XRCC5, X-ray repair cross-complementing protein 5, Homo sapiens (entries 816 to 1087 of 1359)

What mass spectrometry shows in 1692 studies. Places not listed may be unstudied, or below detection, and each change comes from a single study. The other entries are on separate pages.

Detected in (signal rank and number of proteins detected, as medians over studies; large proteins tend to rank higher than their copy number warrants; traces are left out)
* intervertebral disc (Homo sapiens with Mycobacterium tuberculosis)	rank 430 of 1400 (1 study)
* pancreatic ductal adenocarcinoma cells	rank 440 of 1400 (1 study)
* cartilage	rank 290 of 620 (1 study)
* cerebral cortex	rank 780 of 4600 (6 studies, 440 to 1200)
* maternal-fetal contact region	rank 400 of 1200 (1 study)
* alveoli	rank 430 of 1400 (1 study)
* middle temporal gyrus	rank 660 of 3200 (1 study)
* sputum	rank 550 of 2200 (2 studies, 510 to 580)
* QH cells	rank 690 of 3500 (1 study)
* hepatocyte spheroids	rank 670 of 3200 (3 studies, 650 to 700)
* dental pulp	rank 350 of 870 (1 study)
* sensorimotor cortex	rank 680 of 3200 (1 study)
* intracellular in epithelial cells (Pseudomonas aeruginosa with Homo sapiens)	rank 800 of 4200 (1 study)
* Hs68 cells	rank 420 of 1200 (1 study)
* ileal surface epithelium	rank 400 of 1100 (1 study)
* skeletal muscle myotubes	rank 720 of 3400 (2 studies, 560 to 890)
* differentiated neurons	rank 710 of 3200 (1 study)
* lymph node perfusate	rank 480 of 1500 (1 study)
* alveolar type 2 epithelial cells	rank 650 of 2600 (1 study)
* vestibular schwannoma	rank 300 of 530 (1 study)
* left atrial appendage	rank 610 of 2200 (1 study)
* subcutaneous adipose tissue	rank 740 of 3100 (4 studies, 670 to 1600)
* surgical drain fluid	rank 560 of 1700 (1 study)
* occipital cortex	rank 860 of 3800 (1 study)
* frontal cortex	rank 820 of 3500 (6 studies, 470 to 1500)
* duodenum	rank 510 of 1300 (2 studies, 420 to 600)
* drain fluid	rank 560 of 1500 (1 study)
* appendix	rank 650 of 2000 (1 study)
* heart left ventricle	rank 950 of 4300 (4 studies, 470 to 1300)
* HCT-15 cells	rank 1100 of 5900 (2 studies, 75 to 2200)
* soleus muscle	rank 1000 of 4700 (2 studies, 830 to 1200)
* tubulointerstitium	rank 540 of 1300 (1 study)
* trigeminal ganglion	rank 710 of 2300 (1 study)
* stratum corneum	rank 890 of 3500 (1 study)
* hippocampus	rank 980 of 4200 (3 studies, 610 to 3200)
* uterine fluid	rank 750 of 2400 (1 study)
* sural nerve	rank 470 of 920 (1 study)
* cerebellar white matter	rank 460 of 890 (1 study)
* follicular fluid	rank 500 of 980 (1 study)
* meninges	rank 840 of 2800 (2 studies)
* skin dermal-epidermal junction	rank 480 of 920 (1 study)
* intestine	rank 780 of 2400 (2 studies, 680 to 890)
* carotid artery	rank 750 of 2200 (1 study)
* parietal cortex	rank 980 of 3700 (1 study)
* lateral ganglionic eminence	rank 450 of 770 (1 study)
* left ventricle myocardium	rank 850 of 2700 (2 studies, 830 to 880)
* left ventricle	rank 1200 of 5000 (5 studies, 470 to 1500)
* thrombus	rank 700 of 1800 (2 studies, 650 to 750)
* gastric tumor stroma	rank 660 of 1500 (1 study)
* seminal vesicle	rank 720 of 1800 (1 study)
* interventricular septum	rank 1200 of 5400 (1 study)
* white matter	rank 860 of 2600 (5 studies, 460 to 1100)
* kidney tubules	rank 1200 of 5000 (1 study)
* brainstem	rank 1100 of 4000 (1 study)
* striatum	rank 500 of 840 (1 study)
* medulla oblongata	rank 980 of 2900 (1 study)
* prefrontal cortex	rank 730 of 1600 (3 studies, 680 to 870)
* medial ganglionic eminence	rank 500 of 760 (1 study)
* right ventricle myocardium	rank 940 of 2600 (1 study)
* right atrial appendage	rank 1200 of 3900 (1 study)
* intervertebral disc	rank 690 of 1400 (1 study)
* entorhinal cortex	rank 1300 of 4800 (1 study)
* lens	rank 610 of 980 (1 study)
* substantia nigra	rank 1400 of 5000 (2 studies, 920 to 1900)
* saliva	rank 680 of 1200 (1 study)
* subplate	rank 570 of 830 (1 study)
* 2-cell embryo	rank 1600 of 6100 (1 study)
* bronchoalveolar lavage fluid	rank 890 of 2000 (3 studies, 510 to 1100)
* gingival crevicular fluid	rank 600 of 880 (1 study)
* skeletal muscle	rank 1000 of 2400 (13 studies, middle half 850 to 1200)
* nasal secretions	rank 760 of 1400 (1 study)
* temporal lobe	rank 1300 of 3800 (1 study)
* perirhinal cortex	rank 1400 of 4900 (1 study)
* heart	rank 1200 of 3500 (4 studies, 510 to 1400)
* pancreatic stroma	rank 940 of 2000 (1 study)
* urine	rank 1000 of 2300 (2 studies, 990 to 1000)
* ocular surface	rank 840 of 1600 (1 study)
* tear fluid	rank 1200 of 3000 (5 studies, 640 to 1700)
* cerebellar cortex	rank 740 of 1100 (2 studies, 500 to 970)
* HEK293A cells	rank 1400 of 4400 (1 study)
* skeletal muscle fibers	rank 1100 of 2400 (5 studies, 820 to 2200)
* melanoma tumor	rank 1200 of 2700 (1 study)
* mural thrombus	rank 960 of 1700 (1 study)
* blood platelets	rank 1000 of 1900 (1 study)
* germinal vesicle oocytes	rank 1800 of 6000 (1 study)
* bile	rank 1100 of 2000 (2 studies, 980 to 1200)
* outer annulus fibrosus	rank 960 of 1500 (1 study)
* temporal artery	rank 1600 of 4200 (1 study)
* amygdala	rank 1100 of 1700 (1 study)
* type 2 skeletal muscle fibers	rank 1100 of 1900 (1 study)
* type 1 skeletal muscle fibers	rank 1200 of 1900 (1 study)
* occipital artery	rank 2100 of 4200 (1 study)
* motor cortex	rank 1800 of 3000 (1 study)
* myocardium	rank 1900 of 2800 (1 study)
* sperm	rank 2800 of 5000 (4 studies, 880 to 3300)
* CA1 region of hippocampus	rank 3000 of 5300 (1 study)

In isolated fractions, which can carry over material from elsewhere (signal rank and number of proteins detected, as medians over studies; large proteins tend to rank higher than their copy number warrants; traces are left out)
* C-33 A cells, cytoplasm	rank 6 of 2300 (1 study)
* naive pluripotent stem cells, chromatin	rank 10 of 5600 (1 study)
* pancreatic cancer cell lines, nucleus	rank 17 of 2800 (1 study)
* SU-DHL-5 cells, chromatin	rank 19 of 3400 (1 study)
* HEK293 cells, nucleus	rank 17 of 1200 (1 study)
* fibroblasts, nucleus	rank 41 of 6600 (1 study)
* fibroblasts, nucleus (Homo sapiens with Murine respirovirus)	rank 50 of 6600 (1 study)
* HCT116 cells, nucleus	rank 38 of 3100 (4 studies, 21 to 120)
* PNT2 cells, membranes	rank 41 of 3000 (1 study)
* RPE1 cells, chromatin	rank 52 of 4600 (1 study)
* HCT116 cells, cytoplasm	rank 44 of 3000 (2 studies, 42 to 45)
* pancreatic cancer cell lines, cell surface	rank 60 of 3600 (1 study)
* HEK293 cells, chromatin	rank 69 of 4500 (1 study)
* SK-BR-3 cells, membranes	rank 52 of 2500 (1 study)
* MIHA cells, extracellular vesicles	rank 45 of 1800 (1 study)
* HCT116 cells, membranes	rank 62 of 3100 (2 studies, 59 to 64)
* BEAS-2B cells, nucleus	rank 70 of 3600 (1 study)
* RL95-2 cells, extracellular vesicles	rank 46 of 1400 (1 study)
* kidney organoids, cellular fraction	rank 78 of 4100 (1 study)
* HCT116 cells, nucleoli	rank 40 of 970 (1 study)
* REH cells, nucleus	rank 52 of 1400 (1 study)
* metastatic melanoma tissue, extracellular vesicles	rank 110 of 6000 (1 study)
* HEK293T cells, FUS droplets	rank 71 of 2400 (1 study)
* Huh7 cells, cytoplasm	rank 110 of 5700 (1 study)
* HEK293F cells, nucleus	rank 110 of 5100 (1 study)
* HEK293T cells, microsomes	rank 120 of 6400 (1 study)
* MCF7 cells, membrane and organelle fraction	rank 64 of 1800 (1 study)
* HAP1 cells, nucleus	rank 75 of 2400 (1 study)
* BLaER1 cells, chromatin	rank 110 of 4800 (1 study)
* NCI-H358 cells in decellularized lung scaffold, extracellular matrix extract (Homo sapiens with Rattus norvegicus)	rank 85 of 3000 (1 study)
* DiFi cells, extracellular nanoparticles	rank 57 of 1300 (1 study)
* PC-3 cells, membranes	rank 110 of 4600 (1 study)
* HCT116 cells, mitochondria	rank 87 of 2700 (1 study)
* Jurkat cells, nucleus	rank 74 of 1900 (1 study)
* HCC4018 cells, culture medium	rank 65 of 1500 (1 study)
* fetal cortex cerebroids, cellular CHAPS-soluble fraction	rank 90 of 2700 (1 study)
* HEK293T cells, extracellular vesicles	rank 86 of 2300 (4 studies, 82 to 96)
* colorectal cancer cell lines, culture medium	rank 120 of 4100 (1 study)
* HEK293 cells, soluble fraction	rank 120 of 4300 (1 study)
* Huh7 cells, nucleus	rank 130 of 4200 (1 study)
* HCT116 cells, extracellular vesicles	rank 85 of 1800 (1 study)
* MDA-MB-231 cells, sheddome supernatant	rank 90 of 2100 (1 study)
* kidney organoids, extracellular matrix	rank 120 of 3500 (1 study)
* iPSC-derived cortical neurons, insoluble fraction	rank 120 of 3200 (1 study)
* MM.1S cells, cell surface	rank 110 of 2900 (1 study)
* LoVo cells, extracellular vesicles	rank 91 of 2000 (1 study)
* pancreatic cancer cell lines, culture medium	rank 110 of 2900 (2 studies, 93 to 130)
* MDS-L cells, nucleus	rank 100 of 2400 (1 study)
* lung cancer cell lines, culture medium	rank 130 of 4100 (1 study)
* HEK293F cells, cytoplasm	rank 160 of 5700 (1 study)
* KBM-7 cells, chromatin	rank 120 of 3200 (1 study)
* brain microvessels, microvessels	rank 85 of 1600 (1 study)
* HCT116 cells, culture medium	rank 100 of 2400 (2 studies, 76 to 130)
* HEK293 cells, cytosol	rank 100 of 2200 (2 studies, 58 to 140)
* SiHa cells, cytoplasm	rank 100 of 2200 (1 study)
* MOLM-13 cells, mitochondria	rank 99 of 2100 (1 study)
* AMO-1 cells, cell surface	rank 110 of 2600 (3 studies, 98 to 430)
* LNCaP cells, extracellular vesicles	rank 140 of 3800 (1 study)
* pancreatic cancer cells, culture medium	rank 83 of 1300 (1 study)
* KM12L4a cells, culture medium	rank 120 of 2700 (1 study)
* pancreatic cancer stem cells, culture medium	rank 87 of 1400 (1 study)
* K562 cells, NP-40-soluble fraction	rank 180 of 5400 (1 study)
* HEK293T cells, gel filtration complex fractions	rank 98 of 1500 (1 study)
* NCI-H358 tumoroids, extracellular matrix extract	rank 130 of 2500 (1 study)
* Ewing sarcoma xenograft tumors, plasma membrane (Homo sapiens with Mus musculus)	rank 110 of 1800 (1 study)
* fetal cortex cerebroids, insoluble extracellular matrix fraction	rank 130 of 2500 (1 study)
* SW1353 cells, ribosomes	rank 49 of 360 (1 study)
* HepG2 cells, mitochondria	rank 110 of 1700 (1 study)
* HEK293F cells, sucrose cushion pellet	rank 120 of 2000 (1 study)
* Caco-2 cells, membranes	rank 140 of 2600 (1 study)
* U2OS cells, chromatin	rank 160 of 3600 (2 studies, 69 to 250)
* Expi293F cells, extracellular vesicles	rank 140 of 2900 (1 study)
* subventricular zone, extracellular matrix	rank 72 of 700 (1 study)
* RT4 cells, amyloid fraction	rank 99 of 1300 (1 study)
* PC-3 cells, extracellular vesicles	rank 160 of 3600 (1 study)
* MCF-7 cells, extracellular vesicles	rank 130 of 2300 (2 studies, 93 to 170)
* HEK293 cells, nucleoplasm	rank 170 of 3700 (2 studies, 150 to 180)
* NGP cells, plasma membrane	rank 210 of 5500 (1 study)
* H1975 cells, culture medium	rank 98 of 1200 (1 study)
* engineered vascular tissue, ECM-enriched extract (guanidine)	rank 250 of 7800 (1 study)
* MIA PaCa-2 cells, membranes	rank 140 of 2300 (1 study)
* MT-2 cells, culture medium (Homo sapiens with human T-lymphotropic virus 1)	rank 83 of 830 (1 study)
* U2OS cells, nucleus	rank 140 of 2300 (2 studies, 52 to 230)
* OE21 cells, culture medium	rank 100 of 1200 (1 study)
* SW480 cells, extracellular vesicles	rank 140 of 2000 (1 study)
* HEK293 cells, Sarkosyl-soluble fraction	rank 180 of 3300 (1 study)
* NCI-H2081 cells, culture medium	rank 120 of 1400 (1 study)
* HEK293F cells, cytosol	rank 170 of 2900 (1 study)
* brain microvascular endothelial cells, culture medium	rank 130 of 1700 (1 study)
* MHCC97L cells, extracellular vesicles	rank 120 of 1500 (1 study)
* BV-173 cells, cell surface	rank 160 of 2500 (1 study)
* NCCIT cells, membranes	rank 190 of 3400 (1 study)
* kidney tubulointerstitium, extracellular matrix-enriched fraction	rank 130 of 1500 (1 study)
* U2OS cells, mitochondria	rank 160 of 2100 (1 study)
* fibroblasts, organelles	rank 280 of 6700 (1 study)
* cerebral cortex, sarkosyl-insoluble fraction	rank 150 of 1800 (1 study)
* MDA-MB-231 cells, culture medium	rank 180 of 2800 (2 studies, 140 to 230)
* H522 cells, culture medium	rank 120 of 1300 (1 study)
* IMR-90 cells, soluble fraction	rank 290 of 7100 (1 study)
* MDA-MB-231 cells, nucleus	rank 240 of 4600 (1 study)
* engineered vascular tissue, soluble extract	rank 320 of 8100 (1 study)
* frontal cortex, sarkosyl-insoluble fraction	rank 130 of 1400 (2 studies, 130 to 140)
* Jurkat cells, extracellular vesicles	rank 200 of 3100 (2 studies, 73 to 320)
* MEG-01 cells, secretome	rank 170 of 2300 (1 study)
* MHCCLM3 cells, extracellular vesicles	rank 140 of 1500 (1 study)
* NB-EBC1 cells, plasma membrane	rank 260 of 5000 (1 study)
* fetal cortex cerebroids, soluble ECM fraction	rank 190 of 2800 (1 study)
* breast cancer bone metastatic cells, Dact1 condensates	rank 120 of 1100 (1 study)
* cancer-associated fibroblasts, culture medium	rank 240 of 4100 (1 study)
* IMR-90 cells, insoluble fraction	rank 320 of 7300 (1 study)
* OMM2.5 cells, extracellular vesicles	rank 150 of 1600 (1 study)
* HNSCC cell lines, culture medium	rank 210 of 3000 (1 study)
* RPE1 cells, DNA-protein cross-links	rank 180 of 2200 (1 study)
* HEK293T cells, culture medium	rank 150 of 1600 (1 study)
* AGS cells, extracellular vesicles	rank 150 of 1400 (1 study)
* retina, lysis buffer extract	rank 260 of 4400 (1 study)
* BEAS-2B cells, cytoplasm	rank 250 of 3800 (1 study)
* BxPC-3 cells, extracellular vesicles	rank 240 of 3600 (2 studies, 150 to 330)
* glioblastoma cells, mitochondria-associated membranes	rank 340 of 7500 (1 study)
* LoVo cells, culture medium	rank 180 of 2100 (1 study)
* H1703 cells, culture medium	rank 130 of 1100 (1 study)
* HD-MB03 cells, nucleus	rank 190 of 2200 (1 study)
* keratinocytes, integrin adhesion complexes	rank 160 of 1500 (1 study)
* coronary artery endothelial cells, nucleus	rank 140 of 1200 (1 study)
* HPDE cells, culture medium	rank 180 of 2000 (1 study)
* COLO 205 cells, extracellular vesicles	rank 190 of 2100 (1 study)
* Caco-2 cells, culture medium	rank 190 of 2100 (2 studies, 160 to 230)
* HT-1197 cells, amyloid fraction	rank 170 of 1500 (1 study)
* HT-29 cells, extracellular vesicles	rank 210 of 2300 (1 study)
* skin, cellular extract	rank 170 of 1500 (1 study)
* ovary, extracellular matrix-enriched fraction	rank 65 of 220 (1 study)
* OVCAR-8 cells, cell surface	rank 160 of 1300 (1 study)
* virions (Zaire ebolavirus with Homo sapiens)	rank 260 of 3300 (1 study)
* fibroblasts, organelles (Homo sapiens with Murine respirovirus)	rank 380 of 6700 (1 study)
* H1299 cells, nuclear inclusions	rank 270 of 3300 (1 study)
* RKO cells, culture medium	rank 220 of 2200 (1 study)
* AC16 cells, extracellular vesicles	rank 210 of 2000 (1 study)
* glioblastoma cells, culture medium	rank 230 of 2300 (2 studies, 92 to 360)
* LAPC-4 cells, extracellular vesicles	rank 360 of 5600 (1 study)
* primary NK cells, extracellular vesicles	rank 200 of 1700 (1 study)
* rhabdomyosarcoma cells, membranes	rank 320 of 4500 (1 study)
* angular gyrus, Sarkosyl-soluble fraction	rank 310 of 4000 (1 study)
* MDA-MB-231 cells, cell surface	rank 100 of 450 (1 study)
* iPSC-derived motor neurons, synaptosomes	rank 280 of 3300 (1 study)
* SUIT-2 cells, culture medium	rank 210 of 1900 (1 study)
* HUVEC, extracellular matrix deposit	rank 200 of 1700 (1 study)
* brain microvascular endothelial cells, extracellular vesicles	rank 190 of 1500 (3 studies, 160 to 240)
* 1411H cells, culture medium	rank 160 of 990 (1 study)
* HT-29 cells, culture medium	rank 230 of 2200 (1 study)
* iPSC-derived cardiac fibroblast matrix, decellularized extracellular matrix	rank 380 of 5700 (1 study)
* COLO 205 cells, culture medium	rank 240 of 2200 (1 study)
* NBL-S cells, plasma membrane	rank 360 of 4800 (1 study)
* breast cancer cell lines, culture medium	rank 200 of 1500 (1 study)
* HL-60 cells, nucleus	rank 200 of 1600 (2 studies, 75 to 340)
* U2OS cells, SDS-insoluble fraction	rank 160 of 1000 (1 study)
* HBEC3-KT cells, culture medium	rank 110 of 460 (1 study)
* SUP-B15 cells, cell surface	rank 250 of 2300 (1 study)
* retina, RIPA buffer extract	rank 350 of 4600 (1 study)
* HepG2 cells, culture medium	rank 180 of 1100 (1 study)
* K562 cells, extracellular vesicles	rank 220 of 1700 (2 studies, 120 to 320)
* REH cells, cell surface	rank 250 of 2300 (1 study)
* KOPN-8 cells, cell surface	rank 250 of 2100 (1 study)
* tumoroids, culture medium	rank 150 of 760 (1 study)
* U2OS cells, microtubule-enriched residue	rank 290 of 2800 (1 study)
* 3D bone model, culture medium	rank 260 of 2300 (1 study)
* brain, sarkosyl-insoluble fraction	rank 270 of 2500 (1 study)
* fibroblasts, cytosol	rank 420 of 6100 (1 study)
* HEK293 cells, culture medium	rank 240 of 1900 (2 studies, 120 to 360)
* Jurkat cells, SMA-resistant membranes	rank 210 of 1500 (1 study)
* BxPC-3 cells, extracellular vesicles (Homo sapiens with Rattus norvegicus)	rank 170 of 960 (1 study)
* A549 cells, nucleus	rank 220 of 1500 (1 study)
* kidney tubulointerstitium, cellular fraction	rank 250 of 2000 (1 study)
* cerebral cortex, microvessels	rank 430 of 6100 (1 study)
* BEL-1 cells, cell surface	rank 270 of 2300 (1 study)
* U937 cells, culture medium	rank 260 of 2100 (1 study)
* KG-1a cells, SMA-resistant membranes	rank 300 of 2700 (1 study)